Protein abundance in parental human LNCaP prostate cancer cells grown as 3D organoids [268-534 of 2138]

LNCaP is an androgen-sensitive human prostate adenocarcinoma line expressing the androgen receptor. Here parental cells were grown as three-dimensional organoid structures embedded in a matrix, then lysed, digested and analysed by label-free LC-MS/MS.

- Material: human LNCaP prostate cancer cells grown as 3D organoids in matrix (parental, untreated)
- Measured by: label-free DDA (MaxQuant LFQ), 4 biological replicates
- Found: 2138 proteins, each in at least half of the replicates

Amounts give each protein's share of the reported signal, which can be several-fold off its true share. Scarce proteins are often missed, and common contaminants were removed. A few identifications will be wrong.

symbol,description,abundance (ppm),seen in
RPL17,Large ribosomal subunit protein uL22,890,4/4
DDX21,Nucleolar RNA helicase 2,890,4/4
NARS1,"Asparagine--tRNA ligase, cytoplasmic",890,4/4
CLIC1,Chloride intracellular channel protein 1,890,4/4
CKAP4,Cytoskeleton-associated protein 4,890,4/4
RPS29,Small ribosomal subunit protein uS14,880,4/4
TAGLN2,Transgelin-2,880,4/4
COX6B1,Cytochrome c oxidase subunit 6B1,880,4/4
SRSF3,Serine/arginine-rich splicing factor 3,880,4/4
NACA,Nascent polypeptide-associated complex subunit alpha,880,4/4
RANBP1,Ran-specific GTPase-activating protein,880,4/4
EIF5A/EIF5AL1,Eukaryotic translation initiation factor 5A-1,870,4/4
ECI1,"Enoyl-CoA delta isomerase 1, mitochondrial",860,4/4
DDX17,Probable ATP-dependent RNA helicase DDX17,860,4/4
JPT1,Jupiter microtubule associated homolog 1,860,4/4
RPL14,Large ribosomal subunit protein eL14,860,4/4
HNRNPF,Heterogeneous nuclear ribonucleoprotein F,850,4/4
ACADSB,"Short/branched chain specific acyl-CoA dehydrogenase, mitochondrial",840,4/4
RPL35,Large ribosomal subunit protein uL29,840,4/4
UBE2N/UBE2NL,Ubiquitin-conjugating enzyme E2 N,840,4/4
EIF3B,Eukaryotic translation initiation factor 3 subunit B,840,4/4
GCN1,Stalled ribosome sensor GCN1,830,4/4
BLVRB,Flavin reductase (NADPH),830,4/4
FKBP3,Peptidyl-prolyl cis-trans isomerase FKBP3,830,4/4
FUBP1,Far upstream element-binding protein 1,820,4/4
YARS1,"Tyrosine--tRNA ligase, cytoplasmic",820,4/4
GLUD1/GLUD2,"Glutamate dehydrogenase 1, mitochondrial",820,4/4
B4DLN1,Mitochondrial dicarboxylate carrier,820,4/4
ERH,Enhancer of rudimentary homolog,820,4/4
RUVBL1,RuvB-like 1,810,4/4
RPS25,Small ribosomal subunit protein eS25,810,4/4
NUDC,Nuclear migration protein nudC,810,4/4
PCNA,Proliferating cell nuclear antigen,810,4/4
COPA,Coatomer subunit alpha,800,4/4
S100A11,Protein S100-A11,800,4/4
ANP32A,Acidic leucine-rich nuclear phosphoprotein 32 family member A,800,4/4
NPEPPS,Puromycin-sensitive aminopeptidase,800,4/4
EIF3C/EIF3CL,Eukaryotic translation initiation factor 3 subunit C,790,4/4
SF3B3,Splicing factor 3B subunit 3,790,4/4
PDCD6IP,Programmed cell death 6-interacting protein,790,4/4
RNPEP,Aminopeptidase B,780,4/4
UAP1,UDP-N-acetylhexosamine pyrophosphorylase,780,4/4
ATP5PD,"ATP synthase peripheral stalk subunit d, mitochondrial",780,4/4
MYH10,Myosin-10,780,4/4
SLC25A5,ADP/ATP translocase 2,770,4/4
RPLP1,Large ribosomal subunit protein P1,770,4/4
RPL27,Large ribosomal subunit protein eL27,770,4/4
UGDH,UDP-glucose 6-dehydrogenase,770,4/4
EIF2S3/EIF2S3B,Eukaryotic translation initiation factor 2 subunit 3,770,4/4
RPS6,Small ribosomal subunit protein eS6,760,4/4
PNP,Purine nucleoside phosphorylase,760,4/4
PSMA6,Proteasome subunit alpha type-6,760,4/4
RPL24,Large ribosomal subunit protein eL24,760,4/4
TPR,Nucleoprotein TPR,760,4/4
NOP56,Nucleolar protein 56,750,4/4
CYCS,Cytochrome c,750,3/4
OGDH,2-oxoglutarate dehydrogenase complex component E1,750,4/4
JUP,Junction plakoglobin,740,4/4
RPS26/RPS26P11,Small ribosomal subunit protein eS26,740,4/4
ELAVL1,ELAV-like protein 1,740,4/4
PSMA5,Proteasome subunit alpha type-5,740,4/4
FECH,"Ferrochelatase, mitochondrial",730,4/4
ALDH18A1,Delta-1-pyrroline-5-carboxylate synthase,730,4/4
RCN1,Reticulocalbin-1,730,4/4
LAP3,Cytosol aminopeptidase,730,4/4
PSMC4,26S proteasome regulatory subunit 6B,720,4/4
RPL29,Large ribosomal subunit protein eL29,720,4/4
HADHB,"Trifunctional enzyme subunit beta, mitochondrial",720,4/4
GAPDH,Glyceraldehyde-3-phosphate dehydrogenase,720,4/4
CACYBP,Calcyclin-binding protein,720,4/4
KHDRBS1,"KH domain-containing, RNA-binding, signal transduction-associated protein 1",720,4/4
FAM162A,Protein FAM162A,710,4/4
PLEC,Plectin,710,4/4
PSMA7,Proteasome subunit alpha type-7,710,4/4
ESD,S-formylglutathione hydrolase,710,4/4
WDR1,WD repeat-containing protein 1,700,4/4
RAD23B,UV excision repair protein RAD23 homolog B,690,4/4
DCXR,L-xylulose reductase,680,4/4
PDHA1,"Pyruvate dehydrogenase E1 component subunit alpha, somatic form, mitochondrial",680,4/4
SNU13,NHP2-like protein 1,670,4/4
RPS17,Small ribosomal subunit protein eS17,670,4/4
NDUFS1,"NADH-ubiquinone oxidoreductase 75 kDa subunit, mitochondrial",670,4/4
SNRNP200,U5 small nuclear ribonucleoprotein 200 kDa helicase,670,4/4
RBBP4,Histone-binding protein RBBP4,670,4/4
APEH,Acylamino-acid-releasing enzyme,670,4/4
RUVBL2,RuvB-like 2,670,4/4
IGF2R,Cation-independent mannose-6-phosphate receptor,660,4/4
LARS1,"Leucine--tRNA ligase, cytoplasmic",660,4/4
VDAC3,Non-selective voltage-gated ion channel VDAC3,660,4/4
CTNND1,Catenin delta-1,660,4/4
SRSF7,Serine/arginine-rich splicing factor 7,660,4/4
GART,Trifunctional purine biosynthetic protein adenosine-3,660,4/4
TXNRD1,"Thioredoxin reductase 1, cytoplasmic",650,4/4
CBX3,Chromobox protein homolog 3,650,4/4
SFXN1,Sideroflexin-1,650,4/4
EIF3I,Eukaryotic translation initiation factor 3 subunit I,640,4/4
VPS35,Vacuolar protein sorting-associated protein 35,640,4/4
PSMB6,Proteasome subunit beta type-6,640,4/4
RPS23,Small ribosomal subunit protein uS12,640,4/4
FBL,rRNA 2'-O-methyltransferase fibrillarin,640,4/4
NUTF2,Nuclear transport factor 2,630,4/4
STOML2,"Stomatin-like protein 2, mitochondrial",630,4/4
VCL,Vinculin,630,4/4
PSMA1,Proteasome subunit alpha type-1,630,4/4
MANF,Mesencephalic astrocyte-derived neurotrophic factor,620,4/4
NANS,N-acetylneuraminate-9-phosphate synthase,620,4/4
CSDE1,Cold shock domain-containing protein E1,620,4/4
CYB5A,Cytochrome b5,620,4/4
RARS1,"Arginine--tRNA ligase, cytoplasmic",620,4/4
RPN2,Dolichyl-diphosphooligosaccharide--protein glycosyltransferase subunit 2,620,4/4
STRAP,Serine-threonine kinase receptor-associated protein,620,4/4
ALDH9A1,4-trimethylaminobutyraldehyde dehydrogenase,610,4/4
RPL23,Large ribosomal subunit protein uL14,610,4/4
RPL13A,Large ribosomal subunit protein uL13,610,4/4
COPB2,Coatomer subunit beta',600,4/4
PSMD13,26S proteasome non-ATPase regulatory subunit 13,600,4/4
SNRPD1,Small nuclear ribonucleoprotein Sm D1,600,4/4
EIF2S1,Eukaryotic translation initiation factor 2 subunit 1,590,4/4
RPL9,Large ribosomal subunit protein uL6,590,4/4
THRAP3,Thyroid hormone receptor-associated protein 3,590,4/4
ATP5PF,"ATP synthase peripheral stalk subunit F6, mitochondrial",590,4/4
NASP,Nuclear autoantigenic sperm protein,580,4/4
ASNS,Asparagine synthetase [glutamine-hydrolyzing],580,4/4
ACSL3,Fatty acid CoA ligase Acsl3,570,4/4
PDHB,"Pyruvate dehydrogenase E1 component subunit beta, mitochondrial",570,4/4
PSME1,Proteasome activator complex subunit 1,570,4/4
RPL28,Large ribosomal subunit protein eL28,570,4/4
TPM3,Tropomyosin alpha-3 chain,570,4/4
DHX15,ATP-dependent RNA helicase DHX15,560,4/4
ACTR3,Actin-related protein 3,560,4/4
NIPSNAP1,Protein NipSnap homolog 1,560,4/4
RPS13,Small ribosomal subunit protein uS15,560,4/4
MARS1,"Methionine--tRNA ligase, cytoplasmic",560,4/4
RPL36,Large ribosomal subunit protein eL36,560,3/4
UBE2L3/UBE2L5,Ubiquitin-conjugating enzyme E2 L3,560,4/4
GDF15,Growth/differentiation factor 15,560,4/4
HNRNPL,Heterogeneous nuclear ribonucleoprotein L,550,4/4
PSMA3,Proteasome subunit alpha type-3,550,4/4
GMPS,GMP synthase [glutamine-hydrolyzing],550,4/4
GRPEL1,"GrpE protein homolog 1, mitochondrial",550,4/4
U2AF2,Splicing factor U2AF 65 kDa subunit,550,4/4
SGTA,Small glutamine-rich tetratricopeptide repeat-containing protein alpha,550,4/4
MCM4,DNA replication licensing factor MCM4,550,4/4
CTNNB1,Catenin beta-1,540,4/4
RBM14,RNA-binding protein 14,540,4/4
BANF1,Barrier-to-autointegration factor,540,4/4
SLIRP,"SRA stem-loop-interacting RNA-binding protein, mitochondrial",540,4/4
MTPN,Myotrophin,540,4/4
MYL12A/MYL12B/MYL9,Myosin regulatory light chain 12A,540,4/4
GSPT1/GSPT2,Eukaryotic peptide chain release factor GTP-binding subunit ERF3A,540,4/4
HNRNPR,Heterogeneous nuclear ribonucleoprotein R,540,4/4
SRSF2,Serine/arginine-rich splicing factor 2,530,4/4
HNRNPH1,Heterogeneous nuclear ribonucleoprotein H,530,4/4
PPA2,"Inorganic pyrophosphatase 2, mitochondrial",530,4/4
CAP1,Adenylyl cyclase-associated protein 1,530,4/4
SCP2,Sterol carrier protein 2,530,4/4
RPL26,Large ribosomal subunit protein uL24,530,4/4
KIF5B,Kinesin-1 heavy chain,520,4/4
RPL34,Large ribosomal subunit protein eL34,520,4/4
TKT,Transketolase,520,4/4
PDCD11,Protein RRP5 homolog,520,3/4
PCBD1,Pterin-4-alpha-carbinolamine dehydratase,520,4/4
RRBP1,Ribosome-binding protein 1,520,4/4
CMBL,Carboxymethylenebutenolidase homolog,520,4/4
RDH11,Retinol dehydrogenase 11,510,4/4
GRHPR,Glyoxylate reductase/hydroxypyruvate reductase,510,4/4
EIF3F,Eukaryotic translation initiation factor 3 subunit F,510,4/4
SNRPD2,Small nuclear ribonucleoprotein Sm D2,510,4/4
H1-0,Histone H1.0,510,4/4
COPG1,Coatomer subunit gamma-1,510,4/4
TBCA,Tubulin-specific chaperone A,510,4/4
SSBP1,"Single-stranded DNA-binding protein, mitochondrial",510,4/4
SNRNP70,U1 small nuclear ribonucleoprotein 70 kDa,510,4/4
HSPH1,Heat shock protein 105 kDa,510,4/4
ANK3,Ankyrin-3,500,4/4
RBM3,RNA-binding protein 3,500,4/4
CALU,Calumenin,500,4/4
PSMB5,Proteasome subunit beta type-5,500,4/4
SERPINB6,Serpin B6,500,4/4
CSTB,Cystatin-B,500,4/4
NID1,Nidogen-1,500,4/4
SRRM2,Serine/arginine repetitive matrix protein 2,500,4/4
ARCN1,Coatomer subunit delta,500,4/4
PFKL,"ATP-dependent 6-phosphofructokinase, liver type",500,4/4
YBX1,Y-box-binding protein 1,500,4/4
APMAP,Adipocyte plasma membrane-associated protein,500,4/4
DDOST,Dolichyl-diphosphooligosaccharide--protein glycosyltransferase 48 kDa subunit,500,4/4
HDLBP,Vigilin,500,4/4
LRRC59,Leucine-rich repeat-containing protein 59,500,4/4
ELOB,Elongin-B,490,4/4
CAPZB,F-actin-capping protein subunit beta,490,4/4
ATP2A2,Sarcoplasmic/endoplasmic reticulum calcium ATPase 2,490,4/4
SF3B2,Splicing factor 3B subunit 2,490,4/4
SEPTIN11,Septin-11,490,4/4
GGCT,Gamma-glutamylcyclotransferase,490,4/4
TLN1,Talin-1,490,4/4
ERP44,Endoplasmic reticulum resident protein 44,490,4/4
TFRC,Transferrin receptor protein 1,490,4/4
RPS15,Small ribosomal subunit protein uS19,490,4/4
TXNDC17,Thioredoxin domain-containing protein 17,490,4/4
EIF6,Eukaryotic translation initiation factor 6,480,4/4
KTN1,Kinectin,480,4/4
EEF1B2,Elongation factor 1-beta,480,4/4
ERP29,Endoplasmic reticulum resident protein 29,480,4/4
SUCLG2,"Succinate--CoA ligase [GDP-forming] subunit beta, mitochondrial",480,4/4
OLA1,Obg-like ATPase 1,470,4/4
NIT2,Omega-amidase NIT2,470,4/4
HNRNPUL2,Heterogeneous nuclear ribonucleoprotein U-like protein 2,470,4/4
PCK2,"Phosphoenolpyruvate carboxykinase [GTP], mitochondrial",470,4/4
TMED10,Transmembrane emp24 domain-containing protein 10,470,4/4
USO1,General vesicular transport factor p115,470,4/4
SF3B1,Splicing factor 3B subunit 1,470,4/4
SARS1,"Serine--tRNA ligase, cytoplasmic",470,4/4
SNRPD3,Small nuclear ribonucleoprotein Sm D3,470,4/4
EIF4H,Eukaryotic translation initiation factor 4H,460,4/4
SRP9,Signal recognition particle 9 kDa protein,460,4/4
EFTUD2,116 kDa U5 small nuclear ribonucleoprotein component,460,4/4
PGM2,Phosphopentomutase,460,4/4
LMNB2,Lamin-B2,460,4/4
NOP58,Nucleolar protein 58,460,4/4
PSMC2,26S proteasome regulatory subunit 7,460,4/4
TOMM70,Mitochondrial import receptor subunit TOM70,460,4/4
COPB1,Coatomer subunit beta,460,4/4
GSS,Glutathione synthetase,460,4/4
PSMD6,26S proteasome non-ATPase regulatory subunit 6,450,4/4
CDK1,Cyclin-dependent kinase 1,450,4/4
FARSA,Phenylalanine--tRNA ligase alpha subunit,450,4/4
NAMPT,Nicotinamide phosphoribosyltransferase,450,4/4
SLC25A1,"Tricarboxylate transport protein, mitochondrial",450,4/4
DCTPP1,dCTP pyrophosphatase 1,450,4/4
LIMCH1,LIM and calponin homology domains-containing protein 1,440,4/4
IVD,"Isovaleryl-CoA dehydrogenase, mitochondrial",440,4/4
ETF1,Eukaryotic peptide chain release factor subunit 1,440,4/4
CCAR2,Cell cycle and apoptosis regulator protein 2,440,4/4
CTTN,Src substrate cortactin,440,4/4
ALYREF,THO complex subunit 4,440,4/4
FTH1,Ferritin heavy chain,440,4/4
KARS1,Lysine--tRNA ligase,430,4/4
DAZAP1,DAZ-associated protein 1,430,4/4
PFKM,"ATP-dependent 6-phosphofructokinase, muscle type",430,4/4
MCM7,DNA replication licensing factor MCM7,430,4/4
EIF3L,Eukaryotic translation initiation factor 3 subunit L,430,4/4
ACADM,"Medium-chain specific acyl-CoA dehydrogenase, mitochondrial",430,4/4
USP14,Ubiquitin carboxyl-terminal hydrolase 14,430,4/4
MAPRE1,Microtubule-associated protein RP/EB family member 1,430,4/4
PRPF19,Pre-mRNA-processing factor 19,430,4/4
ECI2,Enoyl-CoA delta isomerase 2,420,4/4
DLST,"Dihydrolipoyllysine-residue succinyltransferase component of 2-oxoglutarate dehydrogenase complex, mitochondrial",420,4/4
BUB3,Mitotic checkpoint protein BUB3,420,4/4
NUDT21,Cleavage and polyadenylation specificity factor subunit 5,420,4/4
DDB1,DNA damage-binding protein 1,420,4/4
EIF3M,Eukaryotic translation initiation factor 3 subunit M,420,4/4
CSRP1,Cysteine and glycine-rich protein 1,420,4/4
ATP6V1A,V-type proton ATPase catalytic subunit A,420,4/4
PPP1R14B,Protein phosphatase 1 regulatory subunit 14B,420,4/4
RAB7A,Ras-related protein Rab-7a,420,4/4
COX17,Cytochrome c oxidase copper chaperone,420,4/4
MCM6,DNA replication licensing factor MCM6,420,4/4
UPF1,Regulator of nonsense transcripts 1,420,4/4
MYBBP1A,Myb-binding protein 1A,410,4/4
LMAN1,Protein ERGIC-53,410,4/4
SEPTIN2,Septin-2,410,4/4
GFPT1,Glutamine--fructose-6-phosphate aminotransferase [isomerizing] 1,410,4/4
PSMC1,26S proteasome regulatory subunit 4,410,4/4
PSMD7,26S proteasome non-ATPase regulatory subunit 7,410,4/4
EIF4B,Eukaryotic translation initiation factor 4B,410,4/4
RCC2,Protein RCC2,410,4/4